# Rattus norvegicus Acadl (Long-chain specific acyl-CoA dehydrogenase, mitochondrial)

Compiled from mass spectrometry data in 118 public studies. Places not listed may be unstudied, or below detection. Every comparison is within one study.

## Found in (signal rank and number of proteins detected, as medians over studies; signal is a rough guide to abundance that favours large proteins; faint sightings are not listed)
* left ventricle: no. 17 of 5400 (1 study)
* right ventricle: no. 19 of 3200 (2 studies, 18 to 20)
* left atrium: no. 28 of 5600 (1 study)
* right atrium: no. 36 of 5700 (1 study)
* heart ventricle: no. 23 of 2100 (1 study)
* heart left ventricle: no. 28 of 3000 (6 studies, 18 to 40)
* heart: no. 26 of 2100 (14 studies, middle half 20 to 36)
* atrial cardiomyocytes: no. 54 of 4400 (1 study)
* kidney tubules: no. 93 of 5900 (1 study)
* liver: no. 76 of 3000 (14 studies, middle half 66 to 100)
* glomerulus: no. 130 of 6200 (1 study)
* cardiomyocytes: no. 120 of 3500 (4 studies, 74 to 290)
* primary hepatocytes: no. 110 of 2200 (1 study)
* liver microtissues: no. 75 of 880 (1 study)
* NR8383 macrophages: no. 97 of 1300 (1 study)
* muscle: no. 120 of 1400 (1 study)
* cardiomyocyte-neuron co-culture: no. 160 of 2500 (1 study)
* skeletal muscle: no. 170 of 2600 (2 studies, 130 to 220)
* kidney: no. 230 of 4000 (6 studies, 150 to 290)
* R28 cells: no. 250 of 4200 (1 study)
* prostate: no. 260 of 3900 (1 study)
* NR8383 cells: no. 270 of 3700 (2 studies, 110 to 440)
* plantaris muscle: no. 150 of 1100 (1 study)
* thymus: no. 300 of 3800 (1 study)
* gastrocnemius muscle: no. 100 of 400 (1 study)
* cultured neuronal cells: no. 410 of 6300 (1 study)
* ovary: no. 270 of 2400 (1 study)
* colon: no. 250 of 1800 (1 study)
* spinal cord: no. 440 of 5500 (4 studies, 260 to 670)
* cochlea: no. 270 of 2000 (1 study)
* C6 cells: no. 230 of 1100 (2 studies, 150 to 310)
* trigeminal ganglion: no. 500 of 4800 (1 study)
* Sertoli cells: no. 500 of 4400 (1 study)
* cardiac fibroblasts: no. 400 of 2800 (1 study)
* ependymal cells: no. 270 of 1100 (1 study)
* tibialis anterior muscle: no. 210 of 640 (1 study)
* cerebellar white matter: no. 620 of 4900 (1 study)
* frontal cortex: no. 670 of 5800 (2 studies, 300 to 1000)
* cortical neurons: no. 610 of 4700 (1 study)
* INS-1 cells: no. 650 of 5000 (1 study)
* lung: no. 680 of 5100 (3 studies, 600 to 750)
* primitive heart tube: no. 860 of 7100 (1 study)
* submandibular gland: no. 720 of 4700 (1 study)
* INS-1E cells: no. 870 of 6300 (2 studies, 380 to 1400)
* bone marrow mesenchymal stromal cells: no. 950 of 7300 (1 study)
* medial amygdala: no. 760 of 4500 (1 study)
* spinal dorsal horn: no. 520 of 1700 (1 study)
* oligodendrocyte precursor cells: no. 740 of 3400 (1 study)
* spleen: no. 710 of 2600 (1 study)
* lateral septum: no. 880 of 3800 (1 study)
* heart primordium: no. 1200 of 7200 (1 study)
* bronchoalveolar lavage fluid: no. 480 of 1100 (1 study)
* RCS cells: no. 850 of 3400 (1 study)
* cerebellum molecular layer: no. 1100 of 5100 (1 study)
* neurointermediate lobe of pituitary: no. 1400 of 7400 (2 studies, 1200 to 1500)
* hippocampus: no. 1100 of 4200 (10 studies, middle half 810 to 1300)
* neocortex: no. 950 of 3300 (1 study)
* skin: no. 480 of 780 (1 study)
* astrocytes: no. 840 of 2200 (2 studies, 490 to 1200)
* nucleus accumbens: no. 1400 of 5900 (2 studies, 1300 to 1400)
* INS-1 832/13 cells: no. 1100 of 3200 (1 study)
* brain: no. 1100 of 3200 (9 studies, middle half 840 to 1200)
* testis: no. 1100 of 3000 (4 studies, 690 to 1100)
* cerebral cortex: no. 1300 of 3900 (1 study)
* PC12 cells: no. 1400 of 3700 (2 studies, 480 to 2400)
* medial prefrontal cortex: no. 1900 of 4500 (1 study)
* spermatocytes: no. 2600 of 4300 (1 study)

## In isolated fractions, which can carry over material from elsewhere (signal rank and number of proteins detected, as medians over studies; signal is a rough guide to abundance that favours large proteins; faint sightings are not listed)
* right ventricle, mitochondria: no. 28 of 2500 (1 study)
* heart, mitochondria: no. 17 of 790 (1 study)
* cardiomyocytes, membranes and myofilaments: no. 96 of 1500 (1 study)
* juxtamedullary renal cortex, depleted of abundant proteins: no. 110 of 1500 (1 study)
* outer renal cortex, depleted of abundant proteins: no. 120 of 1500 (1 study)
* kidney, mitochondria: no. 130 of 810 (1 study)
* INS-1E cells, membranes: no. 740 of 9300 (1 study)
* liver, microsomes: no. 640 of 5400 (1 study)
* prefrontal cortex, non-synaptic mitochondria: no. 290 of 960 (1 study)
* frontal cortex, synaptosomes: no. 780 of 6700 (1 study)
* hippocampus, synaptoneurosomes: no. 650 of 3800 (1 study)
* striatum, membranes: no. 660 of 2400 (1 study)
* L6 myoblasts, membranes: no. 1800 of 6200 (1 study)
* INS-1E cells, nucleus: no. 2200 of 9300 (1 study)

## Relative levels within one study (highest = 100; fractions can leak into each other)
* left ventricle 100, right ventricle 100, left atrium 38, right atrium 37
* heart 100, liver 27, skeletal muscle 20, kidney 8, down to testis 1
* kidney 100, skeletal muscle 87, lung 20, testis 11
* liver 100, kidney 46, brain 12, testis 10
* microvascular fragment spheroids 100, angiotumoroids 97, tumor cell spheroids 39
* fractions of INS-1E cells: membranes 100, whole 49, nucleus 30, cytoplasm 2

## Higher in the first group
* angiotumoroids of primary rat breast tumor cells co-cultured with adipose-derived microvascular fragments in low-attachment culture vs spheroids of primary rat breast tumor cells grown in low-attachment culture | angiotumoroid (tumor cells plus microvascular fragments) vs tumor cell spheroid | 2.3× (n=4)
* right brain hemisphere of postnatal day 7 Wistar rat pups | hypoxia-ischemia with placebo vs sham surgery | 1.6× (n=12)
* membrane-enriched fraction of rat L6 myoblast cell line differentiated into myotubes | 3 days of differentiation vs undifferentiated myoblasts | 1.5× (n=3)
* membrane-enriched fraction of rat L6 myoblast cell line differentiated into myotubes | 7-day myotubes vs undifferentiated myoblasts | 2.4× (n=3)
* rat PC12 cells (total cell lysate) | ATG5 knockout vs wild type | quantified only in ATG5 KO (n=3)
* rat RCS chondrosarcoma cells | Torin1 vs untreated, wild type | 1.6× (n=4)

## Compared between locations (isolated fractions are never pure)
* Rattus norvegicus | brain vs liver | 7.8× lower (n=3)
* Rattus norvegicus | C6 glioma cells vs astrocytes | 3.4× higher (n=11)
* Rattus norvegicus | cardiac fibroblasts vs cardiomyocytes | 4.3× lower (n=3)
* Rattus norvegicus INS-1E cells | cytoplasm vs total lysate | 38× lower (n=3)
* Rattus norvegicus INS-1E cells | membrane fraction vs total lysate | 1.7× higher (n=3)
* Rattus norvegicus INS-1E cells | nucleus vs total lysate | 1.7× lower (n=3)
* Rattus norvegicus | kidney vs lung | 5.5× higher (n=8, technical repeats)
* Rattus norvegicus | kidney vs liver | 2.2× lower (n=3)
* Rattus norvegicus | tubules vs glomeruli, after ex vivo perifusion | 1.9× higher (n=3)
* heart tissue of rats | left atrium vs left ventricle | 2.6× lower (n=3)
* Rattus norvegicus | liver vs brain | 18× higher (n=8, technical repeats)
* Rattus norvegicus | lung vs kidney | 5.3× lower (n=4)
* heart tissue of rats | right atrium vs right ventricle | 2.7× lower (n=3)
* Rattus norvegicus | skeletal muscle vs heart | 4.1× lower (n=8, technical repeats)
* Rattus norvegicus | testis vs liver, both fresh frozen | 11× lower (n=4)
* Rattus norvegicus | testis vs kidney | 8.4× lower (n=4)
* Rattus norvegicus | testis vs liver | 8.9× lower (n=3)